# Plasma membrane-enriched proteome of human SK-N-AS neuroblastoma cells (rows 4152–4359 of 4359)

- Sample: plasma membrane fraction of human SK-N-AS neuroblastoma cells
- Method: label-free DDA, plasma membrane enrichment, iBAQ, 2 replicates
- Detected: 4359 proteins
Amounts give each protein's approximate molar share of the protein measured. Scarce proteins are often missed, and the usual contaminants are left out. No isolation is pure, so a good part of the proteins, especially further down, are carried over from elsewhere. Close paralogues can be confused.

Rank	Symbol	Protein id	Name	Abundance (ppm)	Found in	Usual location
4152	RTL9	Q8NET4	Retrotransposon Gag-like protein 9	1	1/2	
4153	PATL1	Q86TB9	Protein PAT1 homolog 1	0.99	2/2	cytoplasm and p-body
4154	LZTS2	Q9BRK4	Leucine zipper putative tumor suppressor 2	0.99	1/2	cytoplasm and cytoskeleton
4155	Q6ZSR9	Q6ZSR9	Uncharacterized protein FLJ45252	0.99	1/2	
4156	MYO18A	Q92614	Unconventional myosin-XVIIIa	0.98	2/2	Golgi and cytoplasm
4157	MARS2	Q96GW9	Methionine--tRNA ligase, mitochondrial	0.98	1/2	mitochondrion
4158	INTS8	Q75QN2	Integrator complex subunit 8	0.98	2/2	nucleus and chromosome
4159	PPP4R3A	Q6IN85	Serine/threonine-protein phosphatase 4 regulatory subunit 3A	0.98	1/2	cytoplasm and cytoskeleton
4160	OSBPL1A	Q9BXW6	Oxysterol-binding protein-related protein 1	0.98	1/2	late endosome
4161	NEURL4	Q96JN8	Neuralized-like protein 4	0.97	1/2	cytoplasm and cytoskeleton
4162	TRPM7	Q96QT4	Transient receptor potential cation channel subfamily M member 7	0.97	1/2	cell membrane and cytoplasmic vesicle membrane
4163	EARS2	Q5JPH6	Nondiscriminating glutamyl-tRNA synthetase EARS2, mitochondrial	0.97	1/2	mitochondrion
4164	ABCF3	Q9NUQ8	ATP-binding cassette sub-family F member 3	0.96	1/2	
4165	NOL11	Q9H8H0	Nucleolar protein 11	0.95	1/2	nucleus and nucleolus
4166	OBSL1	O75147	Obscurin-like protein 1	0.95	1/2	cytoplasm and cytoskeleton
4167	CCP110	O43303	Centriolar coiled-coil protein of 110 kDa	0.94	1/2	cytoplasm and cytoskeleton
4168	IMPDH1	P20839	Inosine-5'-monophosphate dehydrogenase 1	0.94	1/2	cytoplasm and nucleus
4169	ZDHHC8	Q9ULC8	Palmitoyltransferase ZDHHC8	0.94	2/2	Golgi and mitochondrion
4170	TRIM46	Q7Z4K8	Tripartite motif-containing protein 46	0.94	1/2	cell projection and axon
4171	APPL2	Q8NEU8	DCC-interacting protein 13-beta	0.93	1/2	early endosome membrane and nucleus
4172	MAGI1	Q96QZ7	Membrane-associated guanylate kinase, WW and PDZ domain-containing protein 1	0.93	1/2	cell junction and tight junction
4173	NUP85	Q9BW27	Nuclear pore complex protein Nup85	0.93	1/2	nucleus and nuclear pore complex
4174	ACOX3	O15254	Peroxisomal acyl-coenzyme A oxidase 3	0.93	1/2	peroxisome
4175	NOB1	Q9ULX3	RNA-binding protein NOB1	0.92	1/2	nucleus
4176	COQ8B	Q96D53	Atypical kinase COQ8B, mitochondrial	0.92	1/2	mitochondrion and cytoplasm
4177	RANBP3	Q9H6Z4	Ran-binding protein 3	0.91	1/2	cytoplasm and nucleus
4178	CAST	P20810	Calpastatin	0.9	1/2	
4179	RABGEF1	Q9UJ41	Rab5 GDP/GTP exchange factor	0.9	2/2	cytoplasm and early endosome
4180	EMSY	Q7Z589	BRCA2-interacting transcriptional repressor EMSY	0.9	1/2	nucleus
4181	CADPS	Q9ULU8	Calcium-dependent secretion activator 1	0.89	1/2	synapse and cytoplasmic vesicle
4182	MYLK	Q15746	Myosin light chain kinase, smooth muscle	0.88	2/2	cytoplasm and cell projection
4183	SIN3A	Q96ST3	Paired amphipathic helix protein Sin3a	0.88	1/2	nucleus and nucleolus
4184	BIRC6	Q9NR09	Dual E2 ubiquitin-conjugating enzyme/E3 ubiquitin-protein ligase BIRC6	0.88	2/2	Golgi and endosome
4185	ARAF	P10398	Serine/threonine-protein kinase A-Raf	0.87	1/2	
4186	IFT46	Q9NQC8	Intraflagellar transport protein 46 homolog	0.86	1/2	cytoplasm and cytoskeleton
4187	TMEM131	Q92545	Transmembrane protein 131	0.86	2/2	membrane
4188	PLXNB3	Q9ULL4	Plexin-B3	0.86	2/2	cell membrane
4189	ECT2	Q9H8V3	Protein ECT2	0.85	2/2	nucleus and cytoplasm
4190	PRIM2	P49643	DNA primase large subunit	0.85	1/2	
4191	HLA-E	P13747	HLA class I histocompatibility antigen, alpha chain E	0.85	1/2	cell membrane and Golgi
4192	GNE	Q9Y223	Bifunctional UDP-N-acetylglucosamine 2-epimerase/N-acetylmannosamine kinase	0.85	1/2	cytoplasm and cytosol
4193	GTF2H1	P32780	General transcription factor IIH subunit 1	0.84	1/2	nucleus
4194	MGA	Q8IWI9	MAX gene-associated protein	0.82	1/2	nucleus
4195	SLC35E2B/SLC35E2A	P0CK96	Solute carrier family 35 member E2B	0.82	1/2	membrane
4196	INTS6	Q9UL03	Integrator complex subunit 6	0.82	2/2	nucleus and chromosome
4197	AHCTF1	Q8WYP5	Protein ELYS	0.82	1/2	cytoplasm and nucleus
4198	RPUSD3	Q6P087	Mitochondrial mRNA pseudouridine synthase RPUSD3	0.81	1/2	mitochondrion
4199	RNF40	O75150	E3 ubiquitin-protein ligase BRE1B	0.81	1/2	nucleus
4200	DNAJC1	Q96KC8	DnaJ homolog subfamily C member 1	0.81	1/2	endoplasmic reticulum and nucleus
4201	AASS	Q9UDR5	Alpha-aminoadipic semialdehyde synthase, mitochondrial	0.81	1/2	mitochondrion
4202	DHX37	Q8IY37	Probable ATP-dependent RNA helicase DHX37	0.8	2/2	nucleus and nucleolus
4203	RNF31	Q96EP0	E3 ubiquitin-protein ligase RNF31	0.8	1/2	cytoplasm
4204	SNW1	Q13573	SNW domain-containing protein 1	0.8	1/2	nucleus
4205	POLG	P54098	DNA polymerase subunit gamma-1	0.8	1/2	mitochondrion
4206	ANGEL2	Q5VTE6	Protein angel homolog 2	0.79	1/2	
4207	HPF1	Q9NWY4	Histone PARylation factor 1	0.79	1/2	chromosome and nucleus
4208	ARHGEF10	O15013	Rho guanine nucleotide exchange factor 10	0.79	2/2	
4209	LRBA	P50851	Lipopolysaccharide-responsive and beige-like anchor protein	0.78	2/2	cell membrane and endoplasmic reticulum
4210	SCYL3	Q8IZE3	Protein-associating with the carboxyl-terminal domain of ezrin	0.77	1/2	cytoplasm and Golgi
4211	AGAP1	Q9UPQ3	Arf-GAP with GTPase, ANK repeat and PH domain-containing protein 1	0.77	1/2	cytoplasm
4212	MAD1L1	Q9Y6D9	Mitotic spindle assembly checkpoint protein MAD1	0.75	1/2	nucleus and chromosome
4213	NPR2	P20594	Atrial natriuretic peptide receptor 2	0.75	1/2	cell membrane
4214	FRMD6	Q96NE9	FERM domain-containing protein 6	0.75	1/2	cytoplasm and cell membrane
4215	ZYG11B	Q9C0D3	Protein zyg-11 homolog B	0.75	2/2	cytoplasm
4216	MTMR4	Q9NYA4	Phosphatidylinositol-3,5-bisphosphate 3-phosphatase MTMR4	0.75	1/2	early endosome membrane and recycling endosome membrane
4217	UBE3C	Q15386	Ubiquitin-protein ligase E3C	0.74	1/2	
4218	USP19	O94966	Ubiquitin carboxyl-terminal hydrolase 19	0.72	1/2	endoplasmic reticulum
4219	ADAM12	O43184	Disintegrin and metalloproteinase domain-containing protein 12	0.72	1/2	cell membrane and secreted
4220	CNOT10	Q9H9A5	CCR4-NOT transcription complex subunit 10	0.72	2/2	cytoplasm and nucleus
4221	TCAF1	Q9Y4C2	TRPM8 channel-associated factor 1	0.71	1/2	cell membrane
4222	DPH1	Q9BZG8	2-(3-amino-3-carboxypropyl)histidine synthase subunit 1	0.7	1/2	nucleus and cytoplasm
4223	TGFB1I1	O43294	Transforming growth factor beta-1-induced transcript 1 protein	0.7	1/2	cell junction and focal adhesion
4224	SEMA6A	Q9H2E6	Semaphorin-6A	0.7	1/2	cell membrane
4225	HERC4	Q5GLZ8	Probable E3 ubiquitin-protein ligase HERC4	0.69	1/2	cytoplasm and cytosol
4226	POMT2	Q9UKY4	Protein O-mannosyl-transferase 2	0.69	1/2	endoplasmic reticulum
4227	DHX16	O60231	Pre-mRNA-splicing factor ATP-dependent RNA helicase DHX16	0.68	1/2	nucleus and nucleoplasm
4228	ARHGAP4	P98171	Rho GTPase-activating protein 4	0.67	1/2	cytoplasm
4229	TCP11L1	Q9NUJ3	T-complex protein 11-like protein 1	0.67	2/2	
4230	SCYL2	Q6P3W7	SCY1-like protein 2	0.67	1/2	cytoplasmic vesicle and clathrin-coated vesicle
4231	RHBDF1	Q96CC6	Inactive rhomboid protein 1	0.66	1/2	endoplasmic reticulum and Golgi
4232	ARFGEF1	Q9Y6D6	Brefeldin A-inhibited guanine nucleotide-exchange protein 1	0.66	2/2	cytoplasm and perinuclear region
4233	IPO11	Q9UI26	Importin-11	0.66	1/2	cytoplasm and nucleus
4234	PTK2	Q05397	Focal adhesion kinase 1	0.65	1/2	cell junction and focal adhesion
4235	ARID1A	O14497	AT-rich interactive domain-containing protein 1A	0.64	2/2	nucleus
4236	BSN	Q9UPA5	Protein bassoon	0.64	1/2	cytoplasm and presynaptic active zone
4237	PKN3	Q6P5Z2	Serine/threonine-protein kinase N3	0.64	1/2	nucleus and cytoplasm
4238	UBR1	Q8IWV7	E3 ubiquitin-protein ligase UBR1	0.64	2/2	cytoplasm and cytosol
4239	GSTCD	Q8NEC7	Glutathione S-transferase C-terminal domain-containing protein	0.64	1/2	cytoplasm
4240	MARK3	P27448	MAP/microtubule affinity-regulating kinase 3	0.63	1/2	cell membrane and cell projection
4241	GCFC2	P16383	Intron Large complex component GCFC2	0.63	1/2	nucleus and nucleoplasm
4242	NIPBL	Q6KC79	Nipped-B-like protein	0.62	1/2	nucleus and chromosome
4243	TRRAP	Q9Y4A5	Transformation/transcription domain-associated protein	0.62	2/2	nucleus
4244	USP54	Q70EL1	Ubiquitin carboxyl-terminal hydrolase 54	0.61	1/2	
4245	GMPPB	Q9Y5P6	Mannose-1-phosphate guanylyltransferase catalytic subunit beta	0.61	1/2	cytoplasm
4246	TRNT1	Q96Q11	CCA tRNA nucleotidyltransferase 1, mitochondrial	0.61	1/2	mitochondrion and cytoplasm
4247	ANKRD27	Q96NW4	Ankyrin repeat domain-containing protein 27	0.61	2/2	early endosome and late endosome
4248	SH3TC1	Q8TE82	SH3 domain and tetratricopeptide repeat-containing protein 1	0.61	1/2	
4249	SRBD1	Q8N5C6	S1 RNA-binding domain-containing protein 1	0.61	1/2	
4250	RPRD2	Q5VT52	Regulation of nuclear pre-mRNA domain-containing protein 2	0.61	1/2	
4251	TFAP2A/TFAP2E/TFAP2B/…	P05549	Transcription factor AP-2-alpha	0.61	1/2	nucleus
4252	EXOC6	Q8TAG9	Exocyst complex component 6	0.61	1/2	cytoplasm and perinuclear region
4253	DDX51	Q8N8A6	ATP-dependent RNA helicase DDX51	0.6	1/2	nucleus and nucleolus
4254	PLXNA4	Q9HCM2	Plexin-A4	0.6	1/2	cell membrane
4255	KATNB1	Q9BVA0	Katanin p80 WD40 repeat-containing subunit B1	0.6	1/2	cytoplasm and cytoskeleton
4256	TSPYL5	Q86VY4	Testis-specific Y-encoded-like protein 5	0.6	1/2	
4257	USP8	P40818	Ubiquitin carboxyl-terminal hydrolase 8	0.59	1/2	cytoplasm and nucleus
4258	STAT5B	P51692	Signal transducer and activator of transcription 5B	0.59	1/2	cytoplasm and nucleus
4259	MECR	Q9BV79	Enoyl-[acyl-carrier-protein] reductase, mitochondrial	0.58	1/2	mitochondrion and cytoplasm
4260	DNMBP	Q6XZF7	Dynamin-binding protein	0.57	1/2	cytoplasm and Golgi
4261	BABAM1	Q9NWV8	BRISC and BRCA1-A complex member 1	0.57	1/2	cytoplasm and nucleus
4262	TMF1	P82094	TATA element modulatory factor	0.57	1/2	cytoplasm and nucleus
4263	DNM3	Q9UQ16	Dynamin-3	0.56	1/2	cytoplasm and cytoskeleton
4264	HLTF	Q14527	Helicase-like transcription factor	0.56	1/2	cytoplasm and nucleus
4265	APC	P25054	Adenomatous polyposis coli protein	0.56	1/2	cell junction and adherens junction
4266	NRBF2	Q96F24	Nuclear receptor-binding factor 2	0.56	1/2	nucleus and cytoplasm
4267	LRP1B	Q9NZR2	Low-density lipoprotein receptor-related protein 1B	0.56	1/2	membrane
4268	OAS3	Q9Y6K5	2'-5'-oligoadenylate synthase 3	0.56	1/2	cytoplasm and nucleus
4269	ARHGAP23	Q9P227	Rho GTPase-activating protein 23	0.55	1/2	
4270	CASD1	Q96PB1	N-acetylneuraminate (7)9-O-acetyltransferase	0.55	1/2	Golgi
4271	TSC2	P49815	Tuberin	0.55	1/2	lysosome and cytoplasm
4272	PARS2	Q7L3T8	Probable proline--tRNA ligase, mitochondrial	0.55	1/2	mitochondrion
4273	INTS7	Q9NVH2	Integrator complex subunit 7	0.54	1/2	nucleus and chromosome
4274	THADA	Q6YHU6	tRNA (32-2'-O)-methyltransferase regulator THADA	0.54	2/2	
4275	CD2AP	Q9Y5K6	CD2-associated protein	0.53	1/2	cytoplasm and cytoskeleton
4276	RNF213	Q63HN8	E3 ubiquitin-protein ligase RNF213	0.53	2/2	cytoplasm and cytosol
4277	ARHGAP35	Q9NRY4	Rho GTPase-activating protein 35	0.53	1/2	cytoplasm and cytoskeleton
4278	ATR	Q13535	Serine/threonine-protein kinase ATR	0.53	2/2	nucleus and chromosome
4279	BAZ2A	Q9UIF9	Bromodomain adjacent to zinc finger domain protein 2A	0.52	1/2	nucleus and nucleolus
4280	CYP2U1	Q7Z449	Cytochrome P450 2U1	0.51	1/2	endoplasmic reticulum and microsome membrane
4281	TAF6	P49848	Transcription initiation factor TFIID subunit 6	0.51	1/2	nucleus
4282	PPP6R3	Q5H9R7	Serine/threonine-protein phosphatase 6 regulatory subunit 3	0.51	1/2	cytoplasm and nucleus
4283	TRIM33	Q9UPN9	E3 ubiquitin-protein ligase TRIM33	0.51	1/2	nucleus
4284	TBCC	Q15814	Tubulin-specific chaperone C	0.5	1/2	cytoplasm
4285	ANKMY2	Q8IV38	Ankyrin repeat and MYND domain-containing protein 2	0.5	1/2	cell projection and cilium
4286	DNTTIP2	Q5QJE6	Deoxynucleotidyltransferase terminal-interacting protein 2	0.48	1/2	nucleus and nucleolus
4287	DMXL2	Q8TDJ6	DmX-like protein 2	0.48	1/2	cytoplasmic vesicle and secretory vesicle
4288	POLR2A	P24928	DNA-directed RNA polymerase II subunit RPB1	0.48	1/2	nucleus and cytoplasm
4289	SIPA1L1	O43166	Signal-induced proliferation-associated 1-like protein 1	0.48	1/2	cytoplasm and cytoskeleton
4290	SBF1	O95248	Myotubularin-related protein 5	0.47	1/2	cytoplasm and perinuclear region
4291	ZFC3H1	O60293	Zinc finger C3H1 domain-containing protein	0.47	1/2	nucleus
4292	HELLS	Q9NRZ9	Lymphoid-specific helicase	0.46	1/2	nucleus
4293	PPP1R21	Q6ZMI0	Protein phosphatase 1 regulatory subunit 21	0.46	1/2	early endosome
4294	WAPL	Q7Z5K2	Wings apart-like protein homolog	0.46	1/2	nucleus and chromosome
4295	N4BP2	Q86UW6	NEDD4-binding protein 2	0.46	1/2	cytoplasm
4296	CRBN	Q96SW2	Protein cereblon	0.46	1/2	cytoplasm and nucleus
4297	DIP2C	Q9Y2E4	Disco-interacting protein 2 homolog C	0.45	1/2	
4298	SYT9	Q86SS6	Synaptotagmin-9	0.45	1/2	cytoplasmic vesicle and secretory vesicle
4299	RPAP1	Q9BWH6	RNA polymerase II-associated protein 1	0.45	1/2	nucleus
4300	PRRC2C	Q9Y520	Protein PRRC2C	0.45	1/2	cytoplasm and stress granule
4301	QNG1	Q5T6V5	Queuosine 5'-phosphate N-glycosylase/hydrolase	0.44	1/2	
4302	KCTD3	Q9Y597	BTB/POZ domain-containing protein KCTD3	0.44	1/2	cell membrane
4303	ROCK2	O75116	Rho-associated protein kinase 2	0.44	1/2	cytoplasm and cell membrane
4304	TRAF4	Q9BUZ4	TNF receptor-associated factor 4	0.43	1/2	cytoplasm and nucleus
4305	CELF3	Q5SZQ8	CUGBP Elav-like family member 3	0.43	1/2	nucleus and cytoplasm
4306	TRIOBP	Q9H2D6	TRIO and F-actin-binding protein	0.43	1/2	nucleus and cytoplasm
4307	SUPT6H	Q7KZ85	Transcription elongation factor SPT6	0.43	1/2	nucleus
4308	RNF214	Q8ND24	RING finger protein 214	0.42	1/2	
4309	DHX38	Q92620	Pre-mRNA-splicing factor ATP-dependent RNA helicase PRP16	0.42	1/2	nucleus
4310	SCN9A	Q15858	Sodium channel protein type 9 subunit alpha	0.39	1/2	cell membrane and cell projection
4311	PPP2R5A	Q15172	Serine/threonine-protein phosphatase 2A 56 kDa regulatory subunit alpha isoform	0.37	1/2	cytoplasm and nucleus
4312	BOD1L1	Q8NFC6	Biorientation of chromosomes in cell division protein 1-like 1	0.37	1/2	chromosome
4313	PRC1	O43663	Protein regulator of cytokinesis 1	0.36	1/2	nucleus and cytoplasm
4314	USP24	Q9UPU5	Ubiquitin carboxyl-terminal hydrolase 24	0.36	2/2	
4315	VIRMA	Q69YN4	Protein virilizer homolog	0.36	2/2	nucleus and nucleoplasm
4316	HEATR6	Q6AI08	HEAT repeat-containing protein 6	0.36	1/2	
4317	ARID2	Q68CP9	AT-rich interactive domain-containing protein 2	0.36	1/2	nucleus
4318	GUSB	P08236	Beta-glucuronidase	0.36	1/2	lysosome
4319	KDM3B	Q7LBC6	Lysine-specific demethylase 3B	0.36	1/2	nucleus
4320	TARBP1	Q13395	tRNA (guanosine(18)-2'-O)-methyltransferase TARBP1	0.36	2/2	
4321	HEATR5A	Q86XA9	HEAT repeat-containing protein 5A	0.35	2/2	
4322	HERC2	O95714	E3 ubiquitin-protein ligase HERC2	0.35	2/2	cytoplasm and cytoskeleton
4323	CDON	Q4KMG0	Cell adhesion molecule-related/down-regulated by oncogenes	0.34	1/2	cell membrane
4324	PPP1R12C	Q9BZL4	Protein phosphatase 1 regulatory subunit 12C	0.34	1/2	cytoplasm and cytoskeleton
4325	LRP6	O75581	Low-density lipoprotein receptor-related protein 6	0.33	1/2	cell membrane and endoplasmic reticulum
4326	HEATR5B	Q9P2D3	HEAT repeat-containing protein 5B	0.33	1/2	cytoplasm and perinuclear region
4327	TTC13	Q8NBP0	Tetratricopeptide repeat protein 13	0.33	1/2	
4328	TNIP1	Q15025	TNFAIP3-interacting protein 1	0.33	1/2	cytoplasm and nucleus
4329	PCNX1	Q96RV3	Pecanex-like protein 1	0.32	1/2	membrane
4330	DLG5	Q8TDM6	Disks large homolog 5	0.32	1/2	cell junction and cell membrane
4331	TNC	P24821	Tenascin	0.32	1/2	secreted and extracellular space
4332	DHX40	Q8IX18	Probable ATP-dependent RNA helicase DHX40	0.32	1/2	
4333	ATAD2	Q6PL18	ATPase family AAA domain-containing protein 2	0.32	1/2	nucleus
4334	KIF16B	Q96L93	Kinesin-like protein KIF16B	0.31	2/2	cytoplasm and cytoskeleton
4335	CDKN2AIP	Q9NXV6	CDKN2A-interacting protein	0.31	1/2	nucleus and nucleoplasm
4336	POLE	Q07864	DNA polymerase epsilon catalytic subunit A	0.3	1/2	nucleus
4337	AKAP9	Q99996	A-kinase anchor protein 9	0.3	2/2	Golgi and cytoplasm
4338	CEP89	Q96ST8	Centrosomal protein of 89 kDa	0.29	1/2	cytoplasm and cytosol
4339	VPS8	Q8N3P4	Vacuolar protein sorting-associated protein 8 homolog	0.29	1/2	early endosome
4340	MED12	Q93074	Mediator of RNA polymerase II transcription subunit 12	0.29	1/2	nucleus
4341	TAOK3	Q9H2K8	Serine/threonine-protein kinase TAO3	0.29	1/2	cytoplasm and cell membrane
4342	FRMD4A	Q9P2Q2	FERM domain-containing protein 4A	0.28	1/2	cytoplasm and cytoskeleton
4343	STAT2	P52630	Signal transducer and activator of transcription 2	0.28	1/2	cytoplasm and nucleus
4344	ANKRD17	O75179	Ankyrin repeat domain-containing protein 17	0.24	1/2	cytoplasm and nucleus
4345	CHD7	Q9P2D1	Chromodomain-helicase-DNA-binding protein 7	0.23	1/2	nucleus and nucleolus
4346	POLR3B	Q9NW08	DNA-directed RNA polymerase III subunit RPC2	0.22	1/2	nucleus and cytoplasm
4347	HTT	P42858	Huntingtin	0.2	1/2	cytoplasm and nucleus
4348	SPG11	Q96JI7	Spatacsin	0.19	1/2	cytoplasm and cytosol
4349	PCNT	O95613	Pericentrin	0.18	1/2	cytoplasm and cytoskeleton
4350	GUCY1A1	Q02108	Guanylate cyclase soluble subunit alpha-1	0.17	1/2	cytoplasm
4351	EIF4G3	O43432	Eukaryotic translation initiation factor 4 gamma 3	0.17	1/2	
4352	MOCS3	O95396	Adenylyltransferase and sulfurtransferase MOCS3	0.15	1/2	cytoplasm and cytosol
4353	MYO9A	B2RTY4	Unconventional myosin-IXa	0.12	1/2	membrane and cytoplasm
4354	MYO5C	Q9NQX4	Unconventional myosin-Vc	0.098	1/2	
4355	C3	P01024	Complement C3	0.093	1/2	secreted and cell surface
4356	USP34	Q70CQ2	Ubiquitin carboxyl-terminal hydrolase 34	0.08	1/2	
4357	USP9Y	O00507	Ubiquitin carboxyl-terminal hydrolase 9Y	0.079	1/2	
4358	SACS	Q9NZJ4	Sacsin	0.051	1/2	cytoplasm
4359	CDAN1	Q8IWY9	Codanin-1	0.049	1/2	cytoplasm and nucleus